# CELE_T13H5.8 – Lipid scramblase CLPTM1L in Caenorhabditis elegans

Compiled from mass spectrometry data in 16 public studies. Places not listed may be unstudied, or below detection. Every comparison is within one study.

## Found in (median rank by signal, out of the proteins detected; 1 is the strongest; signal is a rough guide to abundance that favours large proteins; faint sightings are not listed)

- young adult  rank 1700 of 5200 (2 studies, 1500 to 1800)
- intestine  rank 1200 of 1800 (1 study)
- whole animal  rank 2400 of 5500 (2 studies, 2300 to 2400)
- whole organism  rank 2300 of 4100 (4 studies, 1800 to 2700)
- whole body  rank 2800 of 5100 (3 studies, 2700 to 3000)

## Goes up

- insoluble protein aggregates from Caenorhabditis elegans | day 6 vs day 0, wild type | 1.6-fold (n=3)

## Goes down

- whole L1 larvae of Caenorhabditis elegans (wild type N2) | UV-B (60 mJ/cm2, 6 h) vs mock treatment | 1.8-fold (n=5)
- whole L1 larvae of Caenorhabditis elegans lin-52(n771) mutants | UV-B (60 mJ/cm2, 6 h) vs mock treatment | 2.1-fold (n=5)

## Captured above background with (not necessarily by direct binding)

- streptavidin pull-downs from whole-worm lysates of Caenorhabditis elegans | SUTU-7::TurboID pull-down vs rab-3 promoter TurboID control pull-down | 85-fold (n=3)
- streptavidin pull-downs of biotinylated proteins from whole L4/young adult Caenorhabditis elegans MP3 strain | SUTU-7::TurboID pull-down in maco-1 mutant vs SEC-61.B TurboID control | 2.6-fold (n=3)

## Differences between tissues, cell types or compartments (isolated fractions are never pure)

- Caenorhabditis elegans | gonad vs intestine, single-worm tissue | 7.5-fold lower (n=6)
- Caenorhabditis elegans | gonad vs intestine, tissue pooled from five worms | 3.6-fold lower (n=4)